Title: Neurospora crassa Probable endonuclease LCL3 (NCU02134)

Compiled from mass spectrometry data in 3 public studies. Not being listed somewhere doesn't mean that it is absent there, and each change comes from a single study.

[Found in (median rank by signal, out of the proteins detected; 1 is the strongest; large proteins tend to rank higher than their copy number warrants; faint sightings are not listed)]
- mycelium	rank 48 of 3600 (1 study)
- conidia	rank 53 of 3600 (1 study)
- cultured cells	rank 200 of 3200 (2 studies, 180 to 220)